## CAVIN2 – Caveolae associated protein 2 in Bos taurus [F6PXE3]

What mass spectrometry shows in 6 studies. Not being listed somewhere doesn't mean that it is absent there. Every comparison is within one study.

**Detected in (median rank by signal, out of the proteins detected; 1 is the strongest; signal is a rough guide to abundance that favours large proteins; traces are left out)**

- kidney | rank 1200 of 5200 (1 study)
- myoblasts | rank 2100 of 4800 (1 study)
- arcuate nucleus | rank 2000 of 4300 (1 study)
- rumen epithelium | rank 1800 of 3000 (1 study)

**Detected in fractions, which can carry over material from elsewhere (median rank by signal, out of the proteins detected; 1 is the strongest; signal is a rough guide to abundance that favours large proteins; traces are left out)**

- heart, mitochondria | rank 440 of 3500 (1 study)
- oviduct, decellularized extracellular matrix | rank 500 of 2500 (1 study)
- endometrium, decellularized extracellular matrix | rank 460 of 1900 (1 study)
- ovarian medulla, decellularized extracellular matrix | rank 620 of 2200 (1 study)

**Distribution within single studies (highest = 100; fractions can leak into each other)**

- endometrium decellularized extracellular matrix 100, oviduct decellularized extracellular matrix 96, ovarian medulla decellularized extracellular matrix 72, ovarian cortex decellularized extracellular matrix 34

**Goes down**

- primary bovine myoblast lines derived from skeletal muscle and expanded in culture; conventional differentiation medium vs undifferentiated myoblasts in myoblast medium: 1.4x (n=2)

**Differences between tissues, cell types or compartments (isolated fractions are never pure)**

- Bos taurus decellularized extracellular matrix; ovarian cortex vs ovarian medulla: 2.1x lower (n=10)